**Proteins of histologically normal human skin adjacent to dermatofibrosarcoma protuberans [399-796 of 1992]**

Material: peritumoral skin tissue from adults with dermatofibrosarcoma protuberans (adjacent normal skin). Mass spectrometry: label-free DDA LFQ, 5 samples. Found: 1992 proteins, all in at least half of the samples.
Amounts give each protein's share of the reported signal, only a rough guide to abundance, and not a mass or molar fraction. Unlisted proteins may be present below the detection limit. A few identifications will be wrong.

Gene,Share (ppm),Detected in
PDLIM1,180,5/5
CD109,180,5/5
PGM2,180,5/5
SEPTIN9,180,5/5
HRG,180,5/5
COL15A1,180,5/5
CCT4,180,5/5
KRT18,180,5/5
ALDH2,180,5/5
CALML3,180,5/5
PRKDC,180,5/5
PGLYRP2,180,5/5
DHX9,180,5/5
PSME2,180,5/5
HNRNPR,180,5/5
RPL17,180,5/5
VPS35,170,5/5
ILF3,170,5/5
GATD3,170,5/5
HADH,170,5/5
CLU,170,5/5
ARHGDIB,170,5/5
AKR1B1,170,5/5
FERMT2,170,5/5
CS,170,5/5
PHGDH,170,5/5
ARPC4,170,5/5
EEF1B2,170,5/5
CD81,170,5/5
S100A11,170,5/5
CCT8,170,5/5
YWHAG,170,5/5
RPS2,170,5/5
TUBB6,170,5/5
AHCY,170,5/5
NID2,160,5/5
PPP1CA,160,5/5
DMKN,160,5/5
PDIA4,160,5/5
GOT1,160,5/5
HNRNPD,160,5/5
TPP1,160,5/5
TCP1,160,5/5
PFKL,160,5/5
FH,160,5/5
SOD2,160,5/5
TUFM,160,5/5
ECM1,160,5/5
FTH1,160,5/5
OGDH,160,5/5
VDAC1,160,5/5
ST13/ST13P4/ST13P5,160,5/5
GNAS,160,5/5
HSPA4,160,5/5
APOC3,160,4/5
MYLK,150,5/5
SYNCRIP,150,5/5
MACROH2A1,150,5/5
C9,150,5/5
RPL12,150,5/5
HMGB1/HMGB1P1,150,5/5
KCTD12,150,5/5
PSMA2,150,5/5
PGM5,150,5/5
GRHPR,150,5/5
HSPA9,150,5/5
LAP3,150,5/5
RPL9,150,5/5
RPN2,150,5/5
AFM,150,5/5
NDRG2,150,5/5
VDAC2,150,5/5
MYH14,150,5/5
TUBB8,150,4/5
CTHRC1,150,5/5
H3-3A/H3-5/H3-4/…,150,5/5
CKMT1A,150,5/5
UTRN,150,5/5
GPX3,150,5/5
IGLC3/IGLC2/IGLC6,150,4/5
PHB1,150,5/5
UQCRC1,150,5/5
RAB2A,150,5/5
RPS3A,150,5/5
KRT17,150,5/5
SEPTIN2,140,5/5
MAP1B,140,5/5
RNPEP,140,5/5
ASS1,140,5/5
APEX1,140,5/5
C1QBP,140,5/5
STIP1,140,5/5
CRABP2,140,5/5
RBM3,140,5/5
LRG1,140,5/5
CTNNB1,140,5/5
RPS12,140,5/5
HSD17B10,140,5/5
HDGF,140,5/5
SFPQ,140,5/5
ACADVL,140,5/5
CAPZA1,140,5/5
ACTR2,140,5/5
UQCRC2,140,5/5
HNRNPC,140,5/5
PABPC1/PABPC3,130,5/5
RTCB,130,5/5
ACAT2,130,5/5
MYL9,130,5/5
CAV1,130,5/5
RCN1,130,5/5
ALOX15B,130,4/5
HLA-A,130,5/5
PCYOX1,130,5/5
PODN,130,5/5
ATIC,130,5/5
PGLS,130,5/5
ADK,130,5/5
RRBP1,130,5/5
GLOD4,130,5/5
NDUFS1,130,5/5
HEXB,130,5/5
POF1B,130,5/5
HNRNPM,130,5/5
TUBA4A,130,5/5
COPB1,130,5/5
CDC42,130,4/5
PI16,130,5/5
ESYT1,120,5/5
CORO1C,120,5/5
NUTF2,120,5/5
PSMA5,120,5/5
RAB11B/RAB11A,120,5/5
KHSRP,120,5/5
NUMA1,120,5/5
MAPK1,120,5/5
DDX1,120,5/5
RPLP0/RPLP0P6,120,5/5
FLNC,120,5/5
S100A14,120,4/5
HK1,120,5/5
TSN,120,5/5
GSTO1,120,5/5
RPL5,120,5/5
SH3BGRL3,120,5/5
MATN4,120,5/5
ATP5PD,120,5/5
COPA,120,5/5
RPL3,120,5/5
A2ML1,120,5/5
NID1,120,5/5
DDT/DDTL,120,5/5
ADD1,120,5/5
NARS1,120,5/5
DBN1,120,5/5
STOM,120,5/5
PDCD4,120,5/5
AKR7A2,120,5/5
UBE2N,120,5/5
HP1BP3,120,5/5
NUCB1,110,5/5
FTL,110,5/5
SEPTIN11,110,5/5
EIF3F,110,5/5
SYNM,110,5/5
EEF1D,110,5/5
IQGAP2,110,5/5
GSR,110,5/5
CCN5,110,5/5
TMEM43,110,5/5
TNS1,110,5/5
LAMP2,110,5/5
LRPPRC,110,5/5
TXNDC5,110,5/5
LMNB1,110,5/5
LMAN2,110,5/5
ACAA2,110,5/5
AK2,110,5/5
XPO1,110,5/5
DCTN2,110,5/5
ECHS1,110,5/5
AP2A1,110,5/5
RAD23B,110,5/5
ARL8B,110,5/5
HSD17B4,110,5/5
TRIM28,110,5/5
C1R,110,5/5
DDX17,110,5/5
UGP2,110,5/5
IGKV4-1,110,5/5
AP1B1,110,5/5
GNPDA1,110,5/5
STAT3,110,5/5
ACAT1,110,5/5
ATP1B3,110,4/5
RPS19,110,5/5
CTNND1,110,5/5
ALDH7A1,110,5/5
CAVIN3,110,5/5
GPD1,110,4/5
RPL27,110,5/5
COPS5,110,5/5
UBE2L3,100,5/5
NAGK,100,5/5
PSMB3,100,5/5
PEA15,100,5/5
HLA-DRA,100,5/5
C4A,100,5/5
SDHA,100,5/5
RAB5C,100,5/5
ATP5F1D,100,5/5
AP2A2,100,5/5
COMT,100,5/5
GBE1,100,5/5
PA2G4,100,5/5
S100A13,100,4/5
SPARC,100,5/5
PSMD2,100,5/5
ANXA11,100,5/5
GAA,100,5/5
SSC5D,100,5/5
CCT7,100,5/5
CRIP1,100,3/5
EZR,100,5/5
SLC12A2,100,5/5
IGHV4-34,100,4/5
RCN3,100,5/5
AK3,100,5/5
DDB1,100,5/5
COPB2,100,5/5
SERPINF2,99,5/5
RPS4X,99,5/5
DDOST,99,5/5
PRKAR1A,99,5/5
NAMPT,99,5/5
FDPS,99,3/5
HINT1,98,5/5
COX6B1,98,5/5
MVP,98,5/5
PRXL2A,98,5/5
GSTT1,98,3/5
GSTK1,98,5/5
HNRNPUL2,98,5/5
COPG1,97,5/5
RBP4,97,5/5
ATP1B1,97,5/5
FKBP9,96,5/5
THBS1,96,5/5
CBR3,96,5/5
PHB2,95,5/5
DPP4,95,5/5
CPNE3,95,5/5
PRDX4,95,5/5
BANF1,95,5/5
HADHB,95,5/5
H2AZ2/H2AZ1,95,4/5
CRIP2,94,5/5
PYCARD,94,5/5
KRT9,94,5/5
PARVA,94,5/5
ADD3,94,5/5
ANK1,94,3/5
LMAN1,94,5/5
PSMC3,93,5/5
APRT,93,5/5
CD55,93,5/5
S100A9,92,3/5
RPL7,92,4/5
RPS16,92,5/5
COTL1,91,5/5
MT-CO2,91,5/5
PSMB2,91,5/5
G6PD,91,5/5
EVPL,90,5/5
COX4I1,90,4/5
ASPRV1,90,5/5
GSTM2,90,5/5
CST6,90,5/5
ATP6V1A,90,5/5
RPS17,90,5/5
ARF1/ARF3,90,5/5
ILK,89,5/5
ATP6V1B2,89,5/5
MMP2,89,5/5
EHD4,89,5/5
RPS7,88,5/5
ANP32A,88,5/5
GDI1,88,5/5
RAB5B,88,5/5
GNB2,88,5/5
RPS15A,88,4/5
TNKS1BP1,87,5/5
C8A,87,5/5
SARS1,87,5/5
ERP44,86,5/5
CCDC80,86,5/5
HNRNPF,85,5/5
ERAP1,85,5/5
DLST,85,5/5
OLA1,85,5/5
SET/SETSIP,84,5/5
RPL22,84,5/5
TMOD3,84,5/5
RPS21,84,5/5
RRAS,84,5/5
SERPINB12,84,5/5
GGT5,84,5/5
SERPINB1,84,5/5
MTPN,83,5/5
RPL4,83,5/5
GSS,83,5/5
RPL10A,83,5/5
DNM2,83,5/5
CRYZ,83,5/5
C8B,82,5/5
PSMD1,82,5/5
EIF3B,82,5/5
SERPINA6,82,5/5
PGRMC1,82,5/5
GPX4,81,5/5
SPTBN2,81,5/5
COPE,81,5/5
PSMA7,81,5/5
IGHV3-7/IGHV3-48/IGHV3-11/…,80,4/5
ANXA3,80,5/5
ANXA7,80,5/5
RPS13,80,5/5
HDLBP,79,5/5
PGRMC2,79,5/5
HIBADH,79,5/5
EPRS1,79,5/5
HNRNPDL,79,4/5
ARF6,79,5/5
RAB6A,79,5/5
TBCA,79,5/5
PDXK,79,5/5
SEC23A,79,5/5
FUS,78,5/5
PDCD6,78,5/5
NACA,78,5/5
KTN1,78,5/5
PSMD11,78,5/5
PRKAR2A,78,5/5
PTGR1,78,5/5
UGGT1,78,5/5
NAP1L1,78,5/5
C4BPA,77,5/5
AK1,77,5/5
GARS1,77,5/5
ANXA8L1,76,5/5
EIF4H,76,5/5
FHL1,76,5/5
MATR3,76,5/5
SUCLG2,75,5/5
SNRNP200,75,5/5
CDSN,75,5/5
EHD1,75,5/5
CLIC4,75,5/5
CMPK1,75,5/5
GLG1,75,5/5
IDH3A,75,5/5
MPST,74,5/5
PTPA,74,5/5
KRT6C,74,5/5
ECH1,74,5/5
DCTN1,74,5/5
LAMP1,74,5/5
TACSTD2,74,5/5
CYCS,74,5/5
CES1,73,5/5
TFG,73,5/5
CORO1B,73,5/5
NANS,73,5/5
PSMA6,73,5/5
AKR1C2,73,5/5
SNU13,73,4/5
DDX3X,72,5/5
LAMA5,72,5/5
IMMT,72,5/5
PSMC2,72,5/5
CARHSP1,71,5/5
RPL13,71,5/5
DLD,71,5/5
MYO1D,71,5/5
RAB10,70,5/5
CUTA,70,5/5
RAB14,70,5/5
VPS4B,70,5/5
PNP,70,5/5
HSPA2,70,5/5
MAPRE1,69,5/5
KIF5B,69,5/5
PYGL,69,5/5
ALDH1B1,69,5/5
CDH1,68,5/5
VAPA,68,5/5
RAB1A,68,5/5
HNRNPAB,68,5/5